Multifunctional protein CAD (CAD) in Bos taurus [F1MVC0]

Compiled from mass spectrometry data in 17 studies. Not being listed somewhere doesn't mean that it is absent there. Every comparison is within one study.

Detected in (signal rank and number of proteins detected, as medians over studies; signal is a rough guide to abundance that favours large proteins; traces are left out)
- MDBK cells  #240 of 3100 (1 study)
- MDBK cells (Bos taurus with Caprine alphaherpesvirus 1)  #250 of 3100 (1 study)
- arcuate nucleus  #400 of 4300 (1 study)
- 8-12 cell embryo  #300 of 1600 (1 study)
- granulosa cells  #500 of 4100 (1 study)
- anterior pituitary  #680 of 3800 (1 study)
- 4-6 cell embryo  #510 of 1600 (1 study)
- oocytes  #400 of 840 (1 study)
- embryo  #580 of 1700 (1 study)
- blastocyst  #690 of 2200 (2 studies, 390 to 980)
- rumen epithelium  #940 of 3000 (1 study)
- myoblasts  #1400 of 4800 (1 study)
- kidney  #1500 of 5200 (1 study)
- testis  #1500 of 4400 (1 study)
- peripheral blood lymphocytes  #1100 of 1900 (1 study)
- endometrial epithelial cells  #1100 of 1700 (1 study)
- cumulus cells  #1500 of 2100 (1 study)

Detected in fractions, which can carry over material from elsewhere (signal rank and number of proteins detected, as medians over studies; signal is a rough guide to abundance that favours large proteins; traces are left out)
- BL20 cells, extracellular vesicles (Bos taurus with Theileria annulata)  #210 of 810 (1 study)

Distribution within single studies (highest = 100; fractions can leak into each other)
- ovarian cortex decellularized extracellular matrix 100, endometrium decellularized extracellular matrix 55, ovarian medulla decellularized extracellular matrix 39, oviduct decellularized extracellular matrix 34

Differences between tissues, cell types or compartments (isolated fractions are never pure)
- Bos taurus decellularized extracellular matrix; ovarian cortex vs ovarian medulla: 2.2-fold higher (n=10)